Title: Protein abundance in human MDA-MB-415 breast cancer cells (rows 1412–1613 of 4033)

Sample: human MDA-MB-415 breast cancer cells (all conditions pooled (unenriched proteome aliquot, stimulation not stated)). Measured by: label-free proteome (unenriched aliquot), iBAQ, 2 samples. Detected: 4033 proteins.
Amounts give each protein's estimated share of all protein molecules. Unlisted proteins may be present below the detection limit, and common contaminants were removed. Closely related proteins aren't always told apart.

Gene name,Protein,Amount (ppm)
TSG101,Tumor susceptibility gene 101 protein,81
NDUFB8,"NADH dehydrogenase [ubiquinone] 1 beta subcomplex subunit 8, mitochondrial",81
MCMBP,Mini-chromosome maintenance complex-binding protein,80
GMPR2,GMP reductase 2,80
TIAL1,Nucleolysin TIAR,80
UBQLN2,Ubiquilin-2,80
STAU1,Double-stranded RNA-binding protein Staufen homolog 1,80
GMPPA,Mannose-1-phosphate guanylyltransferase regulatory subunit alpha,80
SURF4,Surfeit locus protein 4,80
SPCS3,Signal peptidase complex subunit 3,80
FLII,Protein flightless-1 homolog,79
SHOC2,Leucine-rich repeat protein SHOC-2,79
GLRX5,"Glutaredoxin-related protein 5, mitochondrial",79
PLBD1,Phospholipase B-like 1,79
OPA1,"Dynamin-like GTPase OPA1, mitochondrial",79
ATP6V1B2,"V-type proton ATPase subunit B, brain isoform",79
P4HA2,Prolyl 4-hydroxylase subunit alpha-2,79
BCKDK,Branched-chain alpha-ketoacid dehydrogenase kinase,78
VAMP7,Vesicle-associated membrane protein 7,78
TMOD3,Tropomodulin-3,78
U2SURP,U2 snRNP-associated SURP motif-containing protein,78
TPMT,Thiopurine S-methyltransferase,78
TCEA1,Transcription elongation factor A protein 1,78
SUPT16H,FACT complex subunit SPT16,78
SRP72,Signal recognition particle subunit SRP72,78
LYPLA2,Acyl-protein thioesterase 2,78
EMC7,Endoplasmic reticulum membrane protein complex subunit 7,78
MCM6,DNA replication licensing factor MCM6,78
TRIM25,E3 ubiquitin/ISG15 ligase TRIM25,77
MOB1A,MOB kinase activator 1A,77
CBFB,Core-binding factor subunit beta,77
CHMP4B,Charged multivesicular body protein 4b,77
PAIP1,Polyadenylate-binding protein-interacting protein 1,77
SGPL1,Sphingosine-1-phosphate lyase 1,77
MESD,LRP chaperone MESD,77
SRSF10,Serine/arginine-rich splicing factor 10,77
MRPL21,Large ribosomal subunit protein bL21m,77
DCUN1D5,DCN1-like protein 5,77
SNX6,Sorting nexin-6,77
PIP4K2C,Phosphatidylinositol 5-phosphate 4-kinase type-2 gamma,77
LMNB2,Lamin-B2,77
PDE6D,"Retinal rod rhodopsin-sensitive cGMP 3',5'-cyclic phosphodiesterase subunit delta",77
MRPL46,Large ribosomal subunit protein mL46,77
ARPC5,Actin-related protein 2/3 complex subunit 5,76
ACAA1,"3-ketoacyl-CoA thiolase, peroxisomal",76
TICAM2/TMED7,TIR domain-containing adapter molecule 2,76
RAB27A,Ras-related protein Rab-27A,76
UBA5,Ubiquitin-like modifier-activating enzyme 5,76
MRPS16,Small ribosomal subunit protein bS16m,76
ASCC2,Activating signal cointegrator 1 complex subunit 2,76
ATAD3A/ATAD3B,ATPase family AAA domain-containing protein 3A,76
GCSH,"Glycine cleavage system H protein, mitochondrial",75
HPCAL1/HPCA,Hippocalcin-like protein 1,75
PRPF8,Pre-mRNA-processing-splicing factor 8,75
RPS27L,Ribosomal protein eS27-like,75
PCYT1A,Choline-phosphate cytidylyltransferase A,74
SPTBN1,"Spectrin beta chain, non-erythrocytic 1",74
CASP7,Caspase-7,74
TUBB6,Tubulin beta-6 chain,74
ACSL1,Long-chain-fatty-acid--CoA ligase 1,74
NUDCD2,NudC domain-containing protein 2,74
CNOT9,CCR4-NOT transcription complex subunit 9,74
DNPEP,Aspartyl aminopeptidase,74
P4HA1,Prolyl 4-hydroxylase subunit alpha-1,74
TMT1A,Thiol S-methyltransferase TMT1A,74
TBL1XR1,F-box-like/WD repeat-containing protein TBL1XR1,73
ACBD3,Golgi resident protein GCP60,73
HDHD5,Haloacid dehalogenase-like hydrolase domain-containing 5,73
COMMD9,COMM domain-containing protein 9,73
PACS1,Phosphofurin acidic cluster sorting protein 1,73
GLG1,Golgi apparatus protein 1,72
COPS6,COP9 signalosome complex subunit 6,72
CHMP7,Charged multivesicular body protein 7,72
SNX1,Sorting nexin-1,72
SEC24D,Protein transport protein Sec24D,72
TTC1,Tetratricopeptide repeat protein 1,72
ARMT1,Damage-control phosphatase ARMT1,72
APEH,Acylamino-acid-releasing enzyme,72
ESYT2,Extended synaptotagmin-2,72
DPYSL2,Dihydropyrimidinase-related protein 2,72
DYNC1LI2,Cytoplasmic dynein 1 light intermediate chain 2,72
CDS2,Phosphatidate cytidylyltransferase 2,72
KLC1,Kinesin light chain 1,72
SHMT1,"Serine hydroxymethyltransferase, cytosolic",71
ALDH6A1,"Methylmalonate-semialdehyde/malonate-semialdehyde dehydrogenase [acylating], mitochondrial",71
PMPCA,Mitochondrial-processing peptidase subunit alpha,71
MRPS27,Small ribosomal subunit protein mS27,71
PHPT1,14 kDa phosphohistidine phosphatase,71
S100A8,Protein S100-A8,71
PIGS,GPI-anchor transamidase component PIGS,71
ENY2,Transcription and mRNA export factor ENY2,71
PDLIM5,PDZ and LIM domain protein 5,71
SMU1,WD40 repeat-containing protein SMU1,71
BAG3,BAG family molecular chaperone regulator 3,70
SACM1L,Phosphatidylinositol-3-phosphatase SAC1,70
SF3A3,Splicing factor 3A subunit 3,70
USP10,Ubiquitin carboxyl-terminal hydrolase 10,70
DDX46,Probable ATP-dependent RNA helicase DDX46,70
SMAP,Small acidic protein,70
PPIF,"Peptidyl-prolyl cis-trans isomerase F, mitochondrial",70
GPAA1,GPI-anchor transamidase component GPAA1,70
ME2,"NAD-dependent malic enzyme, mitochondrial",70
COPS3,COP9 signalosome complex subunit 3,70
MYOF,Myoferlin,70
CHP1,Calcineurin B homologous protein 1,69
DNAJB11,DnaJ homolog subfamily B member 11,69
LRRC1,Leucine-rich repeat-containing protein 1,69
EMC1,ER membrane protein complex subunit 1,69
MRPS22,Small ribosomal subunit protein mS22,69
EDF1,Endothelial differentiation-related factor 1,69
SLC31A1,High affinity copper uptake protein 1,69
VBP1,Prefoldin subunit 3,69
EIF5B,Eukaryotic translation initiation factor 5B,69
EIF2AK2,"Interferon-induced, double-stranded RNA-activated protein kinase",69
LETM1,Mitochondrial proton/calcium exchanger protein,69
CASP6,Caspase-6,69
MRPL27,Large ribosomal subunit protein bL27m,69
THUMPD1,THUMP domain-containing protein 1,68
CKAP5,Cytoskeleton-associated protein 5,68
RMDN1,Regulator of microtubule dynamics protein 1,68
MBNL1,Muscleblind-like protein 1,68
PTCD3,Small ribosomal subunit protein mS39,68
SCARB2,Lysosome membrane protein 2,68
PYCR3,Pyrroline-5-carboxylate reductase 3,68
XPO7,Exportin-7,68
NPLOC4,Nuclear protein localization protein 4 homolog,68
CDC73,Parafibromin,68
LUC7L3,Luc7-like protein 3,67
AP2A2,AP-2 complex subunit alpha-2,67
CHRAC1,Chromatin accessibility complex protein 1,67
DCUN1D1,DCN1-like protein 1,67
SEPTIN11,Septin-11,67
ITGB1,Integrin beta-1,67
RAP2C,Ras-related protein Rap-2c,67
ALDH1B1,"Aldehyde dehydrogenase X, mitochondrial",67
OSTF1,Osteoclast-stimulating factor 1,67
GGCX,Vitamin K-dependent gamma-carboxylase,67
COTL1,Coactosin-like protein,67
CBS,Cystathionine beta-synthase,66
CAT,Catalase,66
EMC10,ER membrane protein complex subunit 10,66
YIF1A,Protein YIF1A,66
CRIP2,Cysteine-rich protein 2,66
PLD3,5'-3' exonuclease PLD3,66
PTGR1,Prostaglandin reductase 1,66
NFU1,"NFU1 iron-sulfur cluster scaffold homolog, mitochondrial",66
FAM98A,Protein FAM98A,66
PTGES2,Prostaglandin E synthase 2,66
DCTN3,Dynactin subunit 3,66
ALDH1A3,Retinaldehyde dehydrogenase 3,66
MRPL39,Large ribosomal subunit protein mL39,65
FADS2,Acyl-CoA 6-desaturase,65
OVCA2,Esterase OVCA2,65
PLS1,Plastin-1,65
SEC14L2,SEC14-like protein 2,65
UBLCP1,Ubiquitin-like domain-containing CTD phosphatase 1,65
CDKN2AIPNL,CDKN2AIP N-terminal-like protein,65
HTATIP2,Protein HTATIP2,65
UBE2C,Ubiquitin-conjugating enzyme E2 C,65
DBN1,Drebrin,65
ENPP1,Ectonucleotide pyrophosphatase/phosphodiesterase family member 1,64
B2M,Beta-2-microglobulin,64
GBA1,Lysosomal acid glucosylceramidase,64
PRIM2,DNA primase large subunit,64
DDX39A,ATP-dependent RNA helicase DDX39A,64
CD36,Platelet glycoprotein 4,64
MSH2,DNA mismatch repair protein Msh2,64
BAX,Apoptosis regulator BAX,64
LBR,Delta(14)-sterol reductase LBR,64
AHCYL1,S-adenosylhomocysteine hydrolase-like protein 1,64
RIC8A,Chaperone Ric-8A,64
HDHD2,Haloacid dehalogenase-like hydrolase domain-containing protein 2,63
ACTL6A,Actin-like protein 6A,63
AZGP1,Zinc-alpha-2-glycoprotein,63
TMED4,Transmembrane emp24 domain-containing protein 4,63
LYPLA1,Acyl-protein thioesterase 1,63
TIGD1,Tigger transposable element-derived protein 1,63
NAPG,Gamma-soluble NSF attachment protein,63
ALDOC,Fructose-bisphosphate aldolase C,63
CTPS2,CTP synthase 2,63
OSBP,Oxysterol-binding protein 1,63
PTPN1,Tyrosine-protein phosphatase non-receptor type 1,63
IDH3G,"Isocitrate dehydrogenase [NAD] subunit gamma, mitochondrial",63
SRSF6,Serine/arginine-rich splicing factor 6,63
EPS8L1,Epidermal growth factor receptor kinase substrate 8-like protein 1,63
CTBP1,C-terminal-binding protein 1,62
NDUFA10,"NADH dehydrogenase [ubiquinone] 1 alpha subcomplex subunit 10, mitochondrial",62
MPI,Mannose-6-phosphate isomerase,62
RPS27,Small ribosomal subunit protein eS27,62
PPP3R1,Calcineurin subunit B type 1,62
IPO4,Importin-4,62
HLA-C,"HLA class I histocompatibility antigen, C alpha chain",62
NDUFA9,"NADH dehydrogenase [ubiquinone] 1 alpha subcomplex subunit 9, mitochondrial",62
SCFD1,Sec1 family domain-containing protein 1,62
MRPL11,Large ribosomal subunit protein uL11m,62
AP3D1,AP-3 complex subunit delta-1,62
TK1,"Thymidine kinase, cytosolic",62
MVD,Diphosphomevalonate decarboxylase,61
HMGCL,"Hydroxymethylglutaryl-CoA lyase, mitochondrial",61
PPM1H,Protein phosphatase 1H,61
METAP2,Methionine aminopeptidase 2,61
RDX,Radixin,61